Title: Homo sapiens TRAK1 Trafficking kinesin-binding protein 1

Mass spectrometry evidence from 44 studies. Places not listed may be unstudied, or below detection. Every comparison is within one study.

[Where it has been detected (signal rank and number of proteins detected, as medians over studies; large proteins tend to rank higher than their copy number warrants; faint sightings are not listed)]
- soleus muscle [rank 580 of 3600 (1 study)]
- lentoid bodies [rank 1400 of 8700 (1 study)]
- heart left ventricle [rank 1900 of 6800 (2 studies, 1100 to 2600)]
- kidney endothelial cells [rank 2800 of 8500 (1 study)]
- aortic endothelial cells [rank 2900 of 8600 (1 study)]
- brain endothelial cells [rank 3000 of 8500 (1 study)]
- blood outgrowth endothelial cells [rank 3100 of 8300 (1 study)]
- lung endothelial cells [rank 3200 of 8500 (1 study)]
- peripheral blood AML blasts [rank 2700 of 5500 (1 study)]
- liver endothelial cells [rank 3500 of 8400 (1 study)]
- HUVEC [rank 3500 of 8500 (1 study)]
- NB1 cells [rank 3200 of 6700 (1 study)]
- left atrium [rank 2900 of 5300 (1 study)]
- cardiac endothelial cells [rank 3700 of 8400 (1 study)]
- right atrium [rank 3100 of 5200 (2 studies, 2900 to 3300)]
- N/TERT-1 keratinocytes [rank 3800 of 6900 (1 study)]
- D283 Med cells [rank 4600 of 9600 (1 study)]
- iPSC-derived neural cells [rank 4300 of 8300 (1 study)]
- colon organoids [rank 4100 of 6800 (1 study)]
- left ventricle [rank 3900 of 6200 (3 studies, 3300 to 4200)]
- OVCAR-8 cells [rank 4100 of 6000 (1 study)]
- U937 cells [rank 4700 of 7300 (1 study)]
- valve interstitial cells [rank 4800 of 7600 (1 study)]
- HEK293T cells [rank 5100 of 8000 (2 studies, 4000 to 6100)]
- induced neurons [rank 5300 of 7600 (3 studies, 2900 to 6800)]
- prefrontal cortex [rank 5800 of 8500 (1 study)]
- 1321N1 cells [rank 7300 of 11000 (1 study)]
- Huh7 cells [rank 7600 of 11000 (1 study)]

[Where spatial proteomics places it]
- mitochondrion [NCI-H1975 cells, NCI-H2009 cells, NCI-H727 cells, iNeurons]

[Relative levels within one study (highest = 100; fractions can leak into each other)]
- MN-60 cells 100, COG-LL-355h cells 98, 697 cells 94, COG-LL-394h cells 92, down to PF-382 cells 35

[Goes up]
- day 1 vs day 0 of neuronal differentiation [H9 human embryonic stem cells differentiating into induced neurons by NGN2 induction]: 2.1× (n=2)
- day 2 vs day 0 of neuronal differentiation [H9 human embryonic stem cells differentiating into induced neurons by NGN2 induction]: 2.8× (n=2)
- day 4 vs day 0 of neuronal differentiation [H9 human embryonic stem cells differentiating into induced neurons by NGN2 induction]: 3.6× (n=2)
- day 6 vs day 0 of neuronal differentiation [H9 human embryonic stem cells differentiating into induced neurons by NGN2 induction]: 3.5× (n=2); this study has 3 more such comparisons
- day 7 of neuronal differentiation vs undifferentiated iPSCs [human KOLF2.1J iPSCs differentiated into neurons in culture]: 5.2× (n=5)
- day 10 of neuronal differentiation vs undifferentiated iPSCs [human KOLF2.1J iPSCs differentiated into neurons in culture]: 4.5× (n=5)
- day 14 of neuronal differentiation vs undifferentiated iPSCs [human KOLF2.1J iPSCs differentiated into neurons in culture]: 2.9× (n=5)
- day 5 vs day 3 of doxycycline-induced NGN3 differentiation [human NGN3-inducible iPSC-derived neurons (NGN3m line) differentiated in culture]: 2.2× (n=3)
- differentiation day 3 (72 h) vs proliferating myoblasts (day -1) [immortalized human KM155C25 skeletal muscle satellite cells]: 1.4× (n=3)
- differentiation day 4 (96 h) vs proliferating myoblasts (day -1) [immortalized human KM155C25 skeletal muscle satellite cells]: 1.7× (n=3)
- RMC-7977 (24 h) vs DMSO [human PANC-1 pancreatic cancer cells]: 1.5× (n=3)
- RMC-7977 (168 h) vs DMSO [human PANC-1 pancreatic cancer cells]: 2.6× (n=3)
- day 3 vs day 0 of neuronal induction, 2D culture [human ReNcell neural stem cells differentiated into neurons]: 1.5× (n=2)
- day 18 vs day 0 of neuronal induction, 2D culture [human ReNcell neural stem cells differentiated into neurons]: 1.4× (n=2)
- temozolomide for 6 days vs untreated [human U251 glioblastoma cells under continuous temozolomide treatment]: 1.5× (n=5)
- temozolomide for 13 days vs untreated [human U251 glioblastoma cells under continuous temozolomide treatment]: 1.6× (n=5)

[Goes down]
- iPSC 201B7 vs parental dermal fibroblasts [human induced pluripotent stem cells 201B7 vs human dermal fibroblasts HDF1388 in culture]: 3.9× (n=3)
- H1N1 (MOI 5, 48 h) vs mock infection [human iPSC-derived (KOLF2.1J) neurons differentiated for 21 days]: 1.7× (n=3)

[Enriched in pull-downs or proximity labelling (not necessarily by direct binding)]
- PLK1-3HA pull-down vs control pull-down [anti-HA pull-downs from human cultured cells arrested in mitosis with nocodazole and treated with BI-2536]: quantified only in PLK1-3HA (n=6)
- GTPBP8-BirA* vs mitochondrial targeting sequence-BirA* control [streptavidin pull-downs of biotinylated proteins from mitochondria of human HEK293 Flp-In T-REx cells expressing BirA* fusions]: 16× (n=3)
- GTPBP8 S124A-BirA* vs mitochondrial targeting sequence-BirA* control [streptavidin pull-downs of biotinylated proteins from mitochondria of human HEK293 Flp-In T-REx cells expressing BirA* fusions]: 18× (n=3)
- APEX2-ULK1 vs APEX2 alone, both with non-targeting siRNA [APEX2 proximity-labelling streptavidin pull-downs from human HEK293 Flp-In T-REx cells]: 3.5× (n=3)
- FLAG-TOM20 pull-down vs control pull-down [anti-FLAG pull-downs of mitochondria from human HEK293 Flp-In T-REx cells]: 3.3× (n=4)
- APEX2-ULK1 wild type vs APEX2 alone, both tethered to mitochondria [APEX2 proximity-labelling streptavidin pull-downs from human U2OS Flp-In T-REx cells expressing mitochondria-anchored FRB-FIS1]: 3.5× (n=3)
- APEX2-ULK1-K46I vs APEX2 alone, both tethered to mitochondria [APEX2 proximity-labelling streptavidin pull-downs from human U2OS Flp-In T-REx cells expressing mitochondria-anchored FRB-FIS1]: 5× (n=3)

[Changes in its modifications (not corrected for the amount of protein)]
- S200 phosphorylation (Q9UPV9): 10% serum (10 min) vs untreated [human HaCaT cells]: 4.6× higher (n=4)
- S200 phosphorylation (Q9UPV9): 10% serum (10 min) vs untreated [human ML-1 cells]: 1.9× higher (n=4)
- S393 phosphorylation (Q9UPV9): kinase-dead DYRK1A(K188R)-SFB vs wild-type DYRK1A-SFB overexpression [human RPE-1 retinal pigment epithelial cells]: 1.5× lower (n=4)
- S537 phosphorylation (Q9UPV9): 10% serum (10 min) vs untreated [human cardiac myocytes (HCM) in culture]: 33× lower (n=4)
- S719 phosphorylation (Q9UPV9): 4 days vs 0 min of differentiation [human pluripotent stem cells differentiating into cerebral organoids]: 1.7× higher (n=4)
- S719 phosphorylation (Q9UPV9): 8 days vs 0 min of differentiation [human pluripotent stem cells differentiating into cerebral organoids]: 2.1× higher (n=4)
- T539 phosphorylation (Q9UPV9): 10% serum (10 min) vs untreated [human ML-1 cells]: 1.5× higher (n=4)
- T714 phosphorylation (Q9UPV9): copanlisib plus subasumstat (24 h) vs vehicle control (24 h) [human pancreatic ductal adenocarcinoma cells]: 2.1× higher (n=3)